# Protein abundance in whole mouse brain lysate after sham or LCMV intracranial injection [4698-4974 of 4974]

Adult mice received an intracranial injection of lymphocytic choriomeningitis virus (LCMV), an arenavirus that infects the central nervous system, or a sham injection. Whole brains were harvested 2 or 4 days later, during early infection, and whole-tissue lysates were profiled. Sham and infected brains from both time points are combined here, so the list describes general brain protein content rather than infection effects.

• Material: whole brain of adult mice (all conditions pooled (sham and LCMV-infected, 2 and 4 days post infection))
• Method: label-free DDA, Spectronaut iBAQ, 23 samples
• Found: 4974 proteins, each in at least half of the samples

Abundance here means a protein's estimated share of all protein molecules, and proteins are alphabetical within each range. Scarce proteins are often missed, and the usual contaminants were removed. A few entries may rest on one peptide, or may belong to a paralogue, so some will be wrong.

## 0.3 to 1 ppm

| symbol | accession |
| --- | --- |
| Abca3 | Q8R420 |
| Ace2 | Q8R0I0 |
| Armcx2 | Q6A058 |
| Avil | O88398 |
| Cdh5 | P55284 |
| Chil3 | O35744 |
| Csmd2 | V9GX34 |
| Cttnbp2nl | Q99LJ0 |
| Dbh | Q64237 |
| Dnai4 | E9PYY5 |
| Dpy19l3 | Q71B07 |
| Eepd1 | Q3TGW2 |
| Foxo3 | Q9WVH4 |
| Gbp3 | Q61107 |
| Golga1 | Q9CW79 |
| Icam1 | P13597 |
| Itpr2 | Q9Z329 |
| Man2b2 | O54782 |
| Manba | A0A0R4J092 |
| Meak7 | Q8K0P3 |
| Mepce | Q8K3A9 |
| Mib2 | Q8R516 |
| Mkln1 | O89050 |
| Mtmr14 | Q8VEL2 |
| Neu1 | O35657 |
| Nudt15 | Q8BG93 |
| Pcdhac2 | Q91Y09 |
| Pex1 | Q5BL07 |
| Prcc | Q9EQC8 |
| Pvr | Q8K094 |
| Rfesd | Q8K2P6 |
| Riox1 | Q9JJF3 |
| Slc2a6 | Q3UDF0 |
| Snx19 | Q6P4T1 |
| Sts | P50427 |
| Tdrd3 | Q91W18 |
| Tspan13 | Q9D8C2 |
| Ubr2 | Q6WKZ8 |
| Ucp3 | P56501 |
| Unk | Q8BL48 |
| Vav3 | Q9R0C8 |
| Vrk3 | Q8K3G5 |
| Zdhhc18 | Q5Y5T2 |
| Zmym2 | Q9CU65 |

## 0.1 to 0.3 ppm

| gene name | protein id |
| --- | --- |
| Abca8b | Q8K440 |
| Abtb2 | Q7TQI7 |
| Ahdc1 | Q6PAL7 |
| Akr1c6 | P70694 |
| Alg12 | Q8VDB2 |
| Arhgef26 | D3YYY8 |
| Ascc2 | Q91WR3 |
| Ascc3 | E9PZJ8 |
| Ash1l | Q99MY8 |
| Bcar3 | Q9QZK2 |
| Bche | Q03311 |
| Bcl7a | Q9CXE2 |
| Birc2 | Q62210 |
| Bltp1 | A2AAE1 |
| Cactin | Q9CS00 |
| Camkmt | Q3U2J5 |
| Camta1 | A2A891 |
| Caskin2 | Q8VHK1 |
| Cd180 | Q62192 |
| Cd55 | Q61475 |
| Cdh19 | E9Q3A7 |
| Cdh20 | Q9Z0M3 |
| Cfi | Q61129 |
| Cfp | P11680 |
| Clgn | P52194 |
| Cnnm4 | Q69ZF7 |
| Coch | Q62507 |
| Cog5 | Q8C0L8 |
| Cog8 | Q9JJA2 |
| Crlf3 | Q9Z2L7 |
| Csf1r | P09581 |
| Csnk1a1 | E9Q2U6 |
| Ctbs | Q8R242 |
| Ctr9 | Q62018 |
| Ctsc | P97821 |
| Dact3 | Q0PHV7 |
| Dbr1 | Q923B1 |
| Dcaf6 | Q9DC22 |
| Dctn1 | D3YX34 |
| Dennd6b | Q9D9V7 |
| Dido1 | Q8C9B9 |
| Dock11 | A2AF47 |
| Dock5 | B2RY04 |
| Dok6 | Q2MHE5 |
| Dpp10 | A0A5F8MPK1 |
| Dync2h1 | Q45VK7 |
| Eif4g1 | E9PVC5 |
| Emg1 | O35130 |
| Entpd4 | Q9DBT4 |
| Ep400 | Q8CHI8 |
| Ephb6 | O08644 |
| Ephx4 | Q6IE26 |
| Ercc1 | P07903 |
| Fa2h | Q5MPP0 |
| Fam50a | Q9WV03 |
| Fbxo38 | Q8BMI0 |
| Fem1b | Q9Z2G0 |
| Fig4 | Q91WF7 |
| Fnbp1 | A0A0A6YWT1 |
| Frs3 | Q91WJ0 |
| Gas6 | Q61592 |
| Gigyf1 | Q99MR1 |
| Glra2 | Q7TNC8 |
| Hcn3 | O88705 |
| Hdac8 | Q8VH37 |
| Hmox1 | P14901 |
| Hs6st1 | Q9QYK5 |
| Ifit3b | E9PV48 |
| Ift81 | O35594 |
| Igf2r | Q07113 |
| Kcnq3 | Q8K3F6 |
| Klhl3 | E0CZ16 |
| L3hypdh | Q9CXA2 |
| Ldlrap1 | Q8C142 |
| Lrp2 | A2ARV4 |
| Lrrc58 | Q3UGP9 |
| Lrrk2 | Q5S006 |
| Madd | A2AGR1 |
| Magee2 | Q52KG3 |
| Man2a2 | Q8BRK9 |
| Map3k12 | Q60700 |
| Marchf6 | Q6ZQ89 |
| Med1 | Q925J9 |
| Mme | Q61391 |
| Mmp17 | Q9R0S3 |
| Mroh1 | E0CZ22 |
| Msh6 | P54276 |
| Msl1 | Q6PDM1 |
| Mttp | O08601 |
| Myo9a | Q8C170 |
| Ndc1 | Q8VCB1 |
| Ndn | P25233 |
| Nemf | Q8CCP0 |
| Nfkb1 | P25799 |
| Nr2c2ap | Q3TV70 |
| Nrxn2 | E9PUN2 |
| Oard1 | Q8R5F3 |
| Oprm1 | P42866 |
| P2ry1 | P49650 |
| Pak1ip1 | Q9DCE5 |
| Palld | Q9ET54 |
| Paxbp1 | P58501 |
| Pex6 | Q99LC9 |
| Pgghg | Q8BP56 |
| Pgm5 | Q8BZF8 |
| Phf3 | B2RQG2 |
| Pigb | Q9JJQ0 |
| Plat | P11214 |
| Plxdc1 | Q91ZV7 |
| Plxna3 | P70208 |
| Pm20d1 | Q8C165 |
| Polb | Q8K409 |
| Polr2m | Q6P6I6 |
| Ppp1r3d | A2AJW4 |
| Ppwd1 | Q8CEC6 |
| Prickle1 | Q3U5C7 |
| Ptcd1 | Q8C2E4 |
| Ptpn12 | P35831 |
| Ptpn3 | A2ALK8 |
| Ptpn6 | P29351 |
| Ptprr | Q62132 |
| Q8BGC1 | Q8BGC1 |
| Rbm7 | Q9CQT2 |
| Reln | Q60841 |
| Rgl3 | Q3UYI5 |
| Rgs9 | O54828 |
| Rictor | Q6QI06 |
| Rnd2 | Q9QYM5 |
| Rpap1 | Q80TE0 |
| Rrm1 | P07742 |
| Rtf1 | A2AQ19 |
| Samd4a | Q8CBY1 |
| Sap30bp | Q02614 |
| Scgn | Q91WD9 |
| Scyl3 | Q9DBQ7 |
| Sdf4 | Q61112 |
| Sema4g | Q9WUH7 |
| Serac1 | Q3U213 |
| Sfxn4 | Q925N1 |
| Sh3pxd2a | O89032 |
| Sipa1l3 | G3X9J0 |
| Slitrk2 | Q810C0 |
| Smg1 | Q8BKX6 |
| Smg7 | Q5RJH6 |
| Smg8 | Q8VE18 |
| Smyd2 | Q8R5A0 |
| Snx33 | Q4VAA7 |
| Sod3 | O09164 |
| Sowahc | Q8C0J6 |
| Spns2 | Q91VM4 |
| Sppl2b | Q3TD49 |
| Sptlc2 | P97363 |
| Swap70 | Q6A028 |
| Taf8 | Q9EQH4 |
| Tbc1d20 | Q9D9I4 |
| Tbc1d9 | Q3UYK3 |
| Tbl3 | Q8C4J7 |
| Tcirg1 | Q9JHF5 |
| Tex10 | Q3URQ0 |
| Timp3 | P39876 |
| Tmem130 | Q6NXM3 |
| Tmem231 | Q3U284 |
| Tmlhe | Q91ZE0 |
| Trip11 | E9Q512 |
| Wdr24 | Q8CFJ9 |
| Wdr33 | Q8K4P0 |
| Wrap53 | Q8VC51 |
| Wwc2 | Q6NXJ0 |
| Xab2 | Q9DCD2 |
| Zbtb7a | O88939 |
| Zc3h14 | Q8BJ05 |
| Zcchc8 | Q9CYA6 |
| Zdhhc14 | Q8BQQ1 |
| Zfand1 | Q8BFR6 |
| Zhx3 | Q8C0Q2 |
| Znf830 | Q8R1N0 |
| Zswim8 | Q3UHH1 |

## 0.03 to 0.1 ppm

| symbol | accession |
| --- | --- |
| Abl1 | P00520 |
| Akap9 | E9QQ10 |
| Ap5b1 | Q3TAP4 |
| Atg4c | Q811C2 |
| Bltp2 | Q5SYL3 |
| Casd1 | Q7TN73 |
| Cdyl2 | Q9D5D8 |
| Chdh | Q8BJ64 |
| Cyp27a1 | Q9DBG1 |
| Dapk1 | Q80YE7 |
| Dnttip2 | Q8R2M2 |
| Erbb4 | Q61527 |
| Ercc3 | P49135 |
| Fhod3 | Q76LL6 |
| Fsip1 | A0A2R8W6Q5 |
| Hrh1 | P70174 |
| Ints5 | Q8CHT3 |
| Kcnb2 | A6H8H5 |
| Limd1 | Q9QXD8 |
| Lrrc8d | Q8BGR2 |
| Macf1 | F7ACR9 |
| Map3k20 | Q9ESL4 |
| Megf8 | P60882 |
| Mettl1 | Q9Z120 |
| Ncbp3 | Q8BZR9 |
| Ntsr1 | O88319 |
| Pik3c2b | E9QAN8 |
| Pold1 | P52431 |
| Pwp2 | Q8BU03 |
| Qsox2 | Q3TMX7 |
| Rapgef5 | Q8C0Q9 |
| Rapgefl1 | Q68EF8 |
| Rbm12b1 | Q80YR9 |
| Rfc3 | Q8R323 |
| Rnf112 | Q96DY5 |
| S100a14 | Q9D2Q8 |
| Scaf4 | Q7TSH6 |
| Serpina6 | Q06770 |
| Sin3b | Q62141 |
| Sytl5 | Q80T23 |
| Tesk1 | O70146 |
| Thoc2l | E9Q5E2 |
| Tmem200b | D3Z0P8 |
| Trim37 | Q6PCX9 |
| Tspan33 | Q8R3S2 |
| Tsr1 | Q5SWD9 |
| Ugdh | O70475 |
| Whrn | Q80VW5 |
| Zc3h11a | Q6NZF1 |

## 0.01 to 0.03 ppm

| gene | accession |
| --- | --- |
| Arhgap31 | A6X8Z5 |
| Dchs1 | E9PVD3 |
| Dock10 | A0A0R4J2B7 |
| Kank1 | E9Q238 |
| Nfx1 | B1AY10 |
| Szt2 | A2A9C3 |
| Tgs1 | Q923W1 |